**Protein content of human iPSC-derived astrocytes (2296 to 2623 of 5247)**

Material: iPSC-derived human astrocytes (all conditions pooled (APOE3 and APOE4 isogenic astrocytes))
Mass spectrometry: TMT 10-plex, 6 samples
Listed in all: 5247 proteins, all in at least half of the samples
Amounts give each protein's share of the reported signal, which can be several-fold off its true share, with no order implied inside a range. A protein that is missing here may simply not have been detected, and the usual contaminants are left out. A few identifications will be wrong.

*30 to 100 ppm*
ABCC3, ATP-binding cassette sub-family C member 3
ABCD1, ATP-binding cassette sub-family D member 1
ABHD16A, Phosphatidylserine lipase ABHD16A
ACP1, Low molecular weight phosphotyrosine protein phosphatase
ACTR1A, Alpha-centractin
ADD2, Beta-adducin
ADNP, Activity-dependent neuroprotector homeobox protein
ADRM1, Proteasomal ubiquitin receptor ADRM1
ADSL, Adenylosuccinate lyase
AFAP1, Actin filament-associated protein 1
AGFG1, Arf-GAP domain and FG repeat-containing protein 1
AGTRAP, Type-1 angiotensin II receptor-associated protein
AHCYL1, S-adenosylhomocysteine hydrolase-like protein 1
AKAP1, A-kinase anchor protein 1, mitochondrial
AKAP8L, A-kinase anchor protein 8-like
AKR7A2, Aflatoxin B1 aldehyde reductase member 2
ALG13, UDP-N-acetylglucosamine transferase subunit ALG13
ALG5, Dolichyl-phosphate beta-glucosyltransferase
ANOS1, Anosmin-1
AP2S1, AP-2 complex subunit sigma
APRT, Adenine phosphoribosyltransferase
ARF5, ADP-ribosylation factor 5
ARHGAP22, Rho GTPase-activating protein 22
ARHGEF2, Rho guanine nucleotide exchange factor 2
ARL2, ADP-ribosylation factor-like protein 2
ARMC8, Armadillo repeat-containing protein 8
ARSL, Arylsulfatase L
ATP13A3, Polyamine-transporting ATPase 13A3
ATP2C1, Calcium-transporting ATPase type 2C member 1
BAD, Bcl2-associated agonist of cell death
BAG6, Large proline-rich protein BAG6
BCAP29, B-cell receptor-associated protein 29
BDH2, Dehydrogenase/reductase SDR family member 6
BLVRB, Flavin reductase (NADPH)
BOP1, Ribosome biogenesis protein BOP1
BORCS6, BLOC-1-related complex subunit 6
BTF3, Transcription factor BTF3
BZW2, eIF5-mimic protein 1
CA2, Carbonic anhydrase 2
CAAP1, Caspase activity and apoptosis inhibitor 1
CACNA2D1, Voltage-dependent calcium channel subunit alpha-2/delta-1
CACYBP, Calcyclin-binding protein
CCDC134, Coiled-coil domain-containing protein 134
CCDC22, Coiled-coil domain-containing protein 22
CCDC88A, Girdin
CDCP1, CUB domain-containing protein 1
CELF1, CUGBP Elav-like family member 1
CELF2, CUGBP Elav-like family member 2
CERS1, Ceramide synthase 1
CHCHD2/CHCHD2P9, Coiled-coil-helix-coiled-coil-helix domain-containing protein 2
CHCHD4, Mitochondrial intermembrane space import and assembly protein 40
CHDH, Choline dehydrogenase, mitochondrial
CLIP2, CAP-Gly domain-containing linker protein 2
CMBL, Carboxymethylenebutenolidase homolog
CNBP, CCHC-type zinc finger nucleic acid binding protein
COA6, Cytochrome c oxidase assembly factor 6 homolog
COL4A1, Collagen alpha-1(IV) chain
COMMD9, COMM domain-containing protein 9
COPS7A, COP9 signalosome complex subunit 7a
COPZ1, Coatomer subunit zeta-1
COQ5, 2-methoxy-6-polyprenyl-1,4-benzoquinol methylase, mitochondrial
CPA4, Carboxypeptidase A4
CPNE1, Copine-1
CPSF4, Cleavage and polyadenylation specificity factor subunit 4
CRKL, Crk-like protein
CTBS, Di-N-acetylchitobiase
CUL9, Cullin-9
CUX1, Protein CASP
CWC15, Spliceosome-associated protein CWC15 homolog
CYBRD1, Plasma membrane ascorbate-dependent reductase CYBRD1
CYFIP2, Cytoplasmic FMR1-interacting protein 2
CYRIB, CYFIP-related Rac1 interactor B
DCTN3, Dynactin subunit 3
DDRGK1, DDRGK domain-containing protein 1
DDT/DDTL, D-dopachrome decarboxylase
DDX41, Probable ATP-dependent RNA helicase DDX41
DDX56, Probable ATP-dependent RNA helicase DDX56
DENND2B, DENN domain-containing protein 2B
DGUOK, Deoxyguanosine kinase, mitochondrial
DHCR24, Delta(24)-sterol reductase
DHRS3, Short-chain dehydrogenase/reductase 3
DNAJB2, DnaJ homolog subfamily B member 2
DNAJC9, DnaJ homolog subfamily C member 9
DPY19L1, Protein C-mannosyl-transferase DPY19L1
DPY30, Protein dpy-30 homolog
EDF1, Endothelial differentiation-related factor 1
EFNB3, Ephrin-B3
EHD4, EH domain-containing protein 4
EIF1AX/EIF1AY, Eukaryotic translation initiation factor 1A, X-chromosomal
EIF2A, Eukaryotic translation initiation factor 2A
EIF3E, Eukaryotic translation initiation factor 3 subunit E
EIF3K, Eukaryotic translation initiation factor 3 subunit K
EIF5, Eukaryotic translation initiation factor 5
ELMO1, Engulfment and cell motility protein 1
EML1, Echinoderm microtubule-associated protein-like 1
ERLEC1, Endoplasmic reticulum lectin 1
EXOC5, Exocyst complex component 5
EXOC6B, Exocyst complex component 6B
EXOC7, Exocyst complex component 7
EXOSC6, Exosome complex component MTR3
FAM114A1, Protein NOXP20
FAM114A2, Protein FAM114A2
FAM169A, Soluble lamin-associated protein of 75 kDa
FAM234A, Protein FAM234A
FARSA, Phenylalanine--tRNA ligase alpha subunit
FASTKD5, FAST kinase domain-containing protein 5, mitochondrial
FAT1, Protocadherin Fat 1
FBLL1, RNA 2'-O-methyltransferase FBLL1
FDPS, Farnesyl pyrophosphate synthase
FIP1L1, Pre-mRNA 3'-end-processing factor FIP1
FKBP15, FK506-binding protein 15
FKBP3, Peptidyl-prolyl cis-trans isomerase FKBP3
FNDC3A, Fibronectin type-III domain-containing protein 3A
FOXRED1, FAD-dependent oxidoreductase domain-containing protein 1
FTH1, Ferritin heavy chain
FYTTD1, UAP56-interacting factor
GADD45GIP1, Large ribosomal subunit protein mL64
GALC, Galactocerebrosidase
GALNT17, Polypeptide N-acetylgalactosaminyltransferase 17
GCC2, GRIP and coiled-coil domain-containing protein 2
GDPD2, Glycerophosphoinositol inositolphosphodiesterase GDPD2
GIT2, ARF GTPase-activating protein GIT2
GLRX, Glutaredoxin-1
GMPS, GMP synthase [glutamine-hydrolyzing]
GNG2, Guanine nucleotide-binding protein G(I)/G(S)/G(O) subunit gamma-2
GOLGA3, Golgin subfamily A member 3
GOLIM4, Golgi integral membrane protein 4
GPT2, Alanine aminotransferase 2
GRIA1, Glutamate receptor 1
GUF1, Translation factor GUF1, mitochondrial
IDI1, Isopentenyl-diphosphate Delta-isomerase 1
IFIT2, Interferon-induced protein with tetratricopeptide repeats 2
JAGN1, Protein jagunal homolog 1
KGD4, Alpha-ketoglutarate dehydrogenase component 4
KIAA1217, Sickle tail protein homolog
KIF5C, Kinesin heavy chain isoform 5C
KPNA3, Importin subunit alpha-4
KRT7, Keratin, type II cytoskeletal 7
L2HGDH, L-2-hydroxyglutarate dehydrogenase, mitochondrial
LACTB, Serine beta-lactamase-like protein LACTB, mitochondrial
LARP1, La-related protein 1
LDAH, Lipid droplet-associated hydrolase
LIMCH1, LIM and calponin homology domains-containing protein 1
LRRC8D, Volume-regulated anion channel subunit LRRC8D
LSAMP, Limbic system-associated membrane protein
LSM14A, Protein LSM14 homolog A
LSM8, U6 snRNA-associated Sm-like protein LSm8
LUZP1, Leucine zipper protein 1
LYPLA1, Acyl-protein thioesterase 1
MAN2A1, Alpha-mannosidase 2
MAP4K4, Mitogen-activated protein kinase kinase kinase kinase 4
MAPRE3, Microtubule-associated protein RP/EB family member 3
MAT2A, S-adenosylmethionine synthase isoform type-2
MAT2B, Methionine adenosyltransferase 2 subunit beta
MBD3, Methyl-CpG-binding domain protein 3
MBNL1/MBNL2, Muscleblind-like protein 1
MCM7, DNA replication licensing factor MCM7
MCTS1, Malignant T-cell-amplified sequence 1
MDC1, Mediator of DNA damage checkpoint protein 1
MEAK7, MTOR-associated protein MEAK7
MED21, Mediator of RNA polymerase II transcription subunit 21
MICAL3, [F-actin]-monooxygenase MICAL3
MID1, E3 ubiquitin-protein ligase Midline-1
MINPP1, Multiple inositol polyphosphate phosphatase 1
MMP15, Matrix metalloproteinase-15
MRPL23, Large ribosomal subunit protein uL23m
MRPL40, Large ribosomal subunit protein mL40
MRPL51, Large ribosomal subunit protein mL51
MRPS10, Small ribosomal subunit protein uS10m
MRPS15, Small ribosomal subunit protein uS15m
MT-ATP6, ATP synthase F(0) complex subunit a
MTCL3, Microtubule cross-linking factor 3
MTIF3, Translation initiation factor IF-3, mitochondrial
MTMR10, Myotubularin-related protein 10
MTX3, Metaxin-3
NAA50, N-alpha-acetyltransferase 50
NAE1, NEDD8-activating enzyme E1 regulatory subunit
NCOA5, Nuclear receptor coactivator 5
NECTIN2, Nectin-2
NHP2, H/ACA ribonucleoprotein complex subunit 2
NIT2, Omega-amidase NIT2
NLRX1, NLR family member X1
NOS1AP, Carboxyl-terminal PDZ ligand of neuronal nitric oxide synthase protein
NUBPL, Iron-sulfur cluster transfer protein NUBPL
NUP37, Nucleoporin Nup37
NUP43, Nucleoporin Nup43
ODR4, Protein odr-4 homolog
OGDHL, 2-oxoglutarate dehydrogenase-like, mitochondrial
OXA1L, Mitochondrial inner membrane protein OXA1L
P3H4, Endoplasmic reticulum protein SC65
PAFAH1B3, Platelet-activating factor acetylhydrolase IB subunit alpha1
PAIP1, Polyadenylate-binding protein-interacting protein 1
PAM, Peptidyl-glycine alpha-amidating monooxygenase
PARVA/PARVB, Alpha-parvin
PDCD5, Programmed cell death protein 5
PDLIM4, PDZ and LIM domain protein 4
PEX19, Peroxisomal biogenesis factor 19
PFDN1, Prefoldin subunit 1
PHF6, PHD finger protein 6
PIGK, GPI-anchor transamidase
PITPNB, Phosphatidylinositol transfer protein beta isoform
PLEKHA7, Pleckstrin homology domain-containing family A member 7
PLP1, Myelin proteolipid protein
PLPP1, Phospholipid phosphatase 1
PLRG1, Pleiotropic regulator 1
PLXND1, Plexin-D1
POFUT2, GDP-fucose protein O-fucosyltransferase 2
POGZ, Pogo transposable element with ZNF domain
POLR2A, DNA-directed RNA polymerase II subunit RPB1
POLR2E, DNA-directed RNA polymerases I, II, and III subunit RPABC1
POMGNT2, Protein O-linked-mannose beta-1,4-N-acetylglucosaminyltransferase 2
PPFIA1, Liprin-alpha-1
PPFIBP1, Liprin-beta-1
PPIL3, Peptidyl-prolyl cis-trans isomerase-like 3
PPP1CC, Serine/threonine-protein phosphatase PP1-gamma catalytic subunit
PPP1R21, Protein phosphatase 1 regulatory subunit 21
PPP1R7, Protein phosphatase 1 regulatory subunit 7
PPP1R8, Nuclear inhibitor of protein phosphatase 1
PPP6R3, Serine/threonine-protein phosphatase 6 regulatory subunit 3
PRKAB2, 5'-AMP-activated protein kinase subunit beta-2
PRKAG1, 5'-AMP-activated protein kinase subunit gamma-1
PRMT5, Protein arginine N-methyltransferase 5
PROM1, Prominin-1
PRRC1, Protein PRRC1
PRUNE2, Protein prune homolog 2
PSMB6, Proteasome subunit beta type-6
PTK2, Focal adhesion kinase 1
PUM3, Pumilio homolog 3
PURA, Transcriptional activator protein Pur-alpha
RAB12, Ras-related protein Rab-12
RAB22A, Ras-related protein Rab-22A
RAB2B, Ras-related protein Rab-2B
RAB34, Ras-related protein Rab-34
RAB4A, Ras-related protein Rab-4A
RAB9B, Ras-related protein Rab-9B
RANBP6, Ran-binding protein 6
RBM10, RNA-binding protein 10
RBM28, RNA-binding protein 28
RCL1, RNA 3'-terminal phosphate cyclase-like protein
RDH13, Retinol dehydrogenase 13
RDH14, Retinol dehydrogenase 14
RHBDD2, Rhomboid domain-containing protein 2
RIC8A, Chaperone Ric-8A
RNF13, E3 ubiquitin-protein ligase RNF13
RNF20, E3 ubiquitin-protein ligase BRE1A
RNF40, E3 ubiquitin-protein ligase BRE1B
ROCK2, Rho-associated protein kinase 2
RPF2, Ribosome production factor 2 homolog
RRM1, Ribonucleoside-diphosphate reductase large subunit
RRP9, U3 small nucleolar RNA-interacting protein 2
RTCA, RNA 3'-terminal phosphate cyclase
RUFY3, Protein RUFY3
SCAMP2, Secretory carrier-associated membrane protein 2
SCAMP3, Secretory carrier-associated membrane protein 3
SCARA3, Scavenger receptor class A member 3
SDCBP, Syntenin-1
SDR39U1, Epimerase family protein SDR39U1
SEC13, Protein SEC13 homolog
SEC24B, Protein transport protein Sec24B
SEC24C, Protein transport protein Sec24C
SELENOS, Selenoprotein S
SERPINB1, Leukocyte elastase inhibitor
SH3GLB2, Endophilin-B2
SHROOM3, Protein Shroom3
SHTN1, Shootin-1
SIL1, Nucleotide exchange factor SIL1
SIN3A, Paired amphipathic helix protein Sin3a
SLC12A4, Solute carrier family 12 member 4
SLC1A5, Neutral amino acid transporter B(0)
SLC35F6, Solute carrier family 35 member F6
SLC41A3, Solute carrier family 41 member 3
SLC44A1, Choline transporter-like protein 1
SPAG9, C-Jun-amino-terminal kinase-interacting protein 4
SPECC1L, Cytospin-A
SPR, Sepiapterin reductase
SRGAP3, SLIT-ROBO Rho GTPase-activating protein 3
SRM, Spermidine synthase
SRSF11, Serine/arginine-rich splicing factor 11
SRSF2, Serine/arginine-rich splicing factor 2
STRBP, Spermatid perinuclear RNA-binding protein
STUB1, E3 ubiquitin-protein ligase CHIP
STX8, Syntaxin-8
SUMF1, Formylglycine-generating enzyme
SUN2, SUN domain-containing protein 2
SUPT6H, Transcription elongation factor SPT6
SURF1, Surfeit locus protein 1
SYBU, Syntabulin
TASOR2, Protein TASOR 2
TAX1BP3, Tax1-binding protein 3
TBCK, TBC domain-containing protein kinase-like protein
TCEA1, Transcription elongation factor A protein 1
TEX2, Testis-expressed protein 2
THOC2, THO complex subunit 2
TIMM23/TIMM23B, Mitochondrial import inner membrane translocase subunit Tim23
TMBIM6, Bax inhibitor 1
TMEM126A, Transmembrane protein 126A
TMEM165, Putative divalent cation/proton antiporter TMEM165
TMEM205, Transmembrane protein 205
TMEM245, Transmembrane protein 245
TMEM263, Transmembrane protein 263
TMEM87A, Transmembrane protein 87A
TMEM97, Sigma intracellular receptor 2
TOLLIP, Toll-interacting protein
TOM1, Target of Myb1 membrane trafficking protein
TPPP, Tubulin polymerization-promoting protein
TRIP11, Thyroid receptor-interacting protein 11
TSN, Translin
TSPO, Translocator protein
UBE2M, NEDD8-conjugating enzyme Ubc12
UBE2Z, Ubiquitin-conjugating enzyme E2 Z
UBXN6, UBX domain-containing protein 6
UFM1, Ubiquitin-fold modifier 1
USP10, Ubiquitin carboxyl-terminal hydrolase 10
VANGL1, Vang-like protein 1
VBP1, Prefoldin subunit 3
VIRMA, Protein virilizer homolog
VPS18, Vacuolar protein sorting-associated protein 18 homolog
VPS41, Vacuolar protein sorting-associated protein 41 homolog
WASHC3, WASH complex subunit 3
WDR11, WD repeat-containing protein 11
WDR19, WD repeat-containing protein 19
XAB2, Pre-mRNA-splicing factor SYF1
XPNPEP3, Xaa-Pro aminopeptidase 3
XPOT, Exportin-T
ZC3H14, Zinc finger CCCH domain-containing protein 14
ZC3H18, Zinc finger CCCH domain-containing protein 18
ZC3H7B, Zinc finger CCCH domain-containing protein 7B
ZHX2, Zinc fingers and homeoboxes protein 2